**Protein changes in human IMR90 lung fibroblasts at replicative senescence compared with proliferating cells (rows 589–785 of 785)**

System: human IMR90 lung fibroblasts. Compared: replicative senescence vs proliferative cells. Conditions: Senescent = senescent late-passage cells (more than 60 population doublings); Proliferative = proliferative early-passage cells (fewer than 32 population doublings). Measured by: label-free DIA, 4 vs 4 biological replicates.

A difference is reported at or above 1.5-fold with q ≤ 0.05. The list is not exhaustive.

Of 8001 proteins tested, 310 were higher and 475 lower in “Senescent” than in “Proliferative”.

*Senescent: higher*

| gene name | fold | same direction in |
| --- | --- | --- |
| QDPR | 1.5-fold | 4/4 |
| TEP1 | 1.5-fold | 4/4 |
| GAA | 1.5-fold | 4/4 |
| PHKA1 | 1.5-fold | 4/4 |
| FRRS1 | 1.5-fold | 4/4 |
| CORO2A | 1.5-fold | 4/4 |
| PRKCD | 1.5-fold | 4/4 |
| TAPBP | 1.5-fold | 4/4 |
| SLC67A1 | 1.5-fold | 4/4 |
| CST3 | 1.5-fold | 4/4 |
| FAP | 1.5-fold | 4/4 |
| MYO18A | 1.5-fold | 4/4 |
| NDRG1 | 1.5-fold | 4/4 |
| RCAN1 | 1.5-fold | 4/4 |
| PTPRM | 1.5-fold | 4/4 |
| ALDH3B1 | 1.5-fold | 4/4 |
| PSMB8 | 1.5-fold | 4/4 |
| TGFB2 | 1.5-fold | 4/4 |
| ABCA1 | 1.5-fold | 4/4 |
| ATP13A2 | 1.5-fold | 4/4 |

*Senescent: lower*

| gene | fold | same direction in |
| --- | --- | --- |
| BAZ1B | 1.7-fold | 4/4 |
| FRG1 | 1.7-fold | 4/4 |
| POLE | 1.7-fold | 4/4 |
| PSRC1 | 1.7-fold | 4/4 |
| CCN2 | 1.7-fold | 4/4 |
| PTMA | 1.7-fold | 4/4 |
| NAB2 | 1.7-fold | 4/4 |
| UVSSA | 1.7-fold | 3/3 |
| SPC24 | 1.7-fold | 4/4 |
| FOXC2 | 1.7-fold | 4/4 |
| ATP10A | 1.7-fold | 3/3 |
| BNC2 | 1.7-fold | 4/4 |
| FAM76B | 1.7-fold | 4/4 |
| THAP11 | 1.7-fold | 4/4 |
| S1PR1 | 1.7-fold | 4/4 |
| RBL1 | 1.7-fold | 4/4 |
| TDP1 | 1.7-fold | 4/4 |
| CEMIP | 1.7-fold | 4/4 |
| ALMS1 | 1.7-fold | 4/4 |
| PAPOLG | 1.7-fold | 4/4 |
| TMEM131L | 1.7-fold | 4/4 |
| LRRC32 | 1.6-fold | 4/4 |
| SNCG | 1.6-fold | 4/4 |
| AXL | 1.6-fold | 4/4 |
| ELAVL4 | 1.6-fold | 2/2 |
| PRRX1 | 1.6-fold | 4/4 |
| SLC25A38 | 1.6-fold | 4/4 |
| JADE3 | 1.6-fold | 4/4 |
| FOXP1 | 1.6-fold | 4/4 |
| CASP2 | 1.6-fold | 4/4 |
| CEP55 | 1.6-fold | 4/4 |
| SH3BGRL2 | 1.6-fold | 4/4 |
| SYNE2 | 1.6-fold | 4/4 |
| FAAP100 | 1.6-fold | 4/4 |
| FKBP5 | 1.6-fold | 4/4 |
| KPNA2 | 1.6-fold | 4/4 |
| SLC43A3 | 1.6-fold | 4/4 |
| KLHDC8B | 1.6-fold | 3/3 |
| KIF14 | 1.6-fold | 4/4 |
| GINS4 | 1.6-fold | 4/4 |
| DNAJC9 | 1.6-fold | 4/4 |
| CIP2A | 1.6-fold | 4/4 |
| DUSP22 | 1.6-fold | 3/3 |
| JAK2 | 1.6-fold | 4/4 |
| MMP1 | 1.6-fold | 4/4 |
| UTP25 | 1.6-fold | 4/4 |
| FOXD1 | 1.6-fold | 4/4 |
| EGR1 | 1.6-fold | 4/4 |
| WRN | 1.6-fold | 3/3 |
| GPRC5A | 1.6-fold | 4/4 |
| DHFR | 1.6-fold | 4/4 |
| CDK5RAP2 | 1.6-fold | 4/4 |
| HMGB2 | 1.6-fold | 4/4 |
| MPLKIP | 1.6-fold | 3/3 |
| POLD2 | 1.6-fold | 4/4 |
| LBR | 1.6-fold | 4/4 |
| EZH2 | 1.6-fold | 4/4 |
| ADAM15 | 1.6-fold | 4/4 |
| DSP | 1.6-fold | 4/4 |
| MSL3 | 1.6-fold | 2/2 |
| BRD1 | 1.6-fold | 4/4 |
| SCARA3 | 1.6-fold | 4/4 |
| ZNF830 | 1.6-fold | 4/4 |
| HAT1 | 1.6-fold | 4/4 |
| PCDHGB5 | 1.6-fold | 4/4 |
| PALM | 1.6-fold | 4/4 |
| YJU2 | 1.6-fold | 4/4 |
| ZZZ3 | 1.6-fold | 4/4 |
| FLI1 | 1.6-fold | 3/3 |
| UBR7 | 1.6-fold | 4/4 |
| MSH6 | 1.6-fold | 4/4 |
| ODF2 | 1.6-fold | 4/4 |
| CIZ1 | 1.6-fold | 4/4 |
| TBX2 | 1.6-fold | 4/4 |
| ZBED1 | 1.6-fold | 4/4 |
| FBXL3 | 1.6-fold | 4/4 |
| ORC3 | 1.6-fold | 4/4 |
| NTAQ1 | 1.6-fold | 4/4 |
| SUN2 | 1.6-fold | 4/4 |
| H3C1/H3-4/H3C15 | 1.6-fold | 4/4 |
| NOLC1 | 1.6-fold | 4/4 |
| LUC7L3 | 1.6-fold | 4/4 |
| SMC1A | 1.6-fold | 4/4 |
| CHTF18 | 1.6-fold | 4/4 |
| MYEF2 | 1.6-fold | 4/4 |
| SEMA4C | 1.6-fold | 4/4 |
| SAPCD2 | 1.6-fold | 3/3 |
| LRP11 | 1.6-fold | 4/4 |
| TNFRSF12A | 1.6-fold | 4/4 |
| CHD4 | 1.6-fold | 4/4 |
| RFC1 | 1.6-fold | 4/4 |
| SLC19A1 | 1.6-fold | 4/4 |
| CCDC97 | 1.6-fold | 4/4 |
| CARD10 | 1.6-fold | 4/4 |
| MDC1 | 1.6-fold | 4/4 |
| PHF20L1 | 1.6-fold | 4/4 |
| BACE2 | 1.6-fold | 3/3 |
| USP22 | 1.6-fold | 4/4 |
| PLAUR | 1.6-fold | 4/4 |
| ARHGAP32 | 1.6-fold | 4/4 |
| GABPB1 | 1.6-fold | 4/4 |
| ANKRD11 | 1.6-fold | 4/4 |
| ANAPC10 | 1.6-fold | 4/4 |
| HOXA5 | 1.6-fold | 4/4 |
| SRBD1 | 1.6-fold | 4/4 |
| MBD3 | 1.6-fold | 4/4 |
| RTF2 | 1.6-fold | 4/4 |
| NSL1 | 1.6-fold | 3/3 |
| RFC4 | 1.6-fold | 4/4 |
| ASPM | 1.6-fold | 4/4 |
| GTF3C4 | 1.6-fold | 4/4 |
| HPDL | 1.6-fold | 4/4 |
| H2BC1 | 1.6-fold | 4/4 |
| RCC2 | 1.6-fold | 4/4 |
| EPHB2 | 1.6-fold | 4/4 |
| SRSF11 | 1.6-fold | 4/4 |
| PBK | 1.6-fold | 4/4 |
| SSBP4 | 1.5-fold | 4/4 |
| RNASEH2A | 1.5-fold | 4/4 |
| RAD21 | 1.5-fold | 4/4 |
| INIP | 1.5-fold | 4/4 |
| MTA2 | 1.5-fold | 4/4 |
| NOL12 | 1.5-fold | 4/4 |
| FIRRM | 1.5-fold | 2/2 |
| ZNF787 | 1.5-fold | 4/4 |
| TGFBI | 1.5-fold | 4/4 |
| SFT2D1 | 1.5-fold | 4/4 |
| RYK | 1.5-fold | 4/4 |
| DTX2 | 1.5-fold | 4/4 |
| VRK1 | 1.5-fold | 4/4 |
| RFC3 | 1.5-fold | 4/4 |
| TYMP | 1.5-fold | 4/4 |
| ZNHIT6 | 1.5-fold | 4/4 |
| NSUN6 | 1.5-fold | 4/4 |
| LIMK2 | 1.5-fold | 4/4 |
| PCIF1 | 1.5-fold | 4/4 |
| DNAJC17 | 1.5-fold | 4/4 |
| SLC1A4 | 1.5-fold | 4/4 |
| GINS2 | 1.5-fold | 4/4 |
| NRIP1 | 1.5-fold | 4/4 |
| DROSHA | 1.5-fold | 4/4 |
| PSIP1 | 1.5-fold | 4/4 |
| CTTNBP2 | 1.5-fold | 4/4 |
| PRPF38A | 1.5-fold | 4/4 |
| CPAP | 1.5-fold | 3/3 |
| NABP2 | 1.5-fold | 4/4 |
| XRCC1 | 1.5-fold | 4/4 |
| ADNP2 | 1.5-fold | 2/2 |
| DDX39A | 1.5-fold | 4/4 |
| GJC1 | 1.5-fold | 4/4 |
| RELT | 1.5-fold | 4/4 |
| UNK | 1.5-fold | 4/4 |
| NAGPA | 1.5-fold | 4/4 |
| NR2F6 | 1.5-fold | 4/4 |
| TMEM164 | 1.5-fold | 4/4 |
| TMEM132A | 1.5-fold | 4/4 |
| MCAM | 1.5-fold | 4/4 |
| ZNF281 | 1.5-fold | 4/4 |
| PCNT | 1.5-fold | 4/4 |
| SEMA3A | 1.5-fold | 4/4 |
| B4GALT5 | 1.5-fold | 4/4 |
| KLF16 | 1.5-fold | 4/4 |
| TRIM47 | 1.5-fold | 4/4 |
| ADGB | 1.5-fold | 4/4 |
| BUD13 | 1.5-fold | 4/4 |
| RFC5 | 1.5-fold | 4/4 |
| PIAS4 | 1.5-fold | 4/4 |
| CEP152 | 1.5-fold | 4/4 |
| L3MBTL3 | 1.5-fold | 4/4 |
| GRPEL2 | 1.5-fold | 4/4 |
| VPS72 | 1.5-fold | 4/4 |
| SKP2 | 1.5-fold | 4/4 |
| IRF2BP1 | 1.5-fold | 4/4 |
| DIPK2A | 1.5-fold | 4/4 |
| MYH10 | 1.5-fold | 4/4 |
| FEN1 | 1.5-fold | 4/4 |
| IRF2BP2 | 1.5-fold | 4/4 |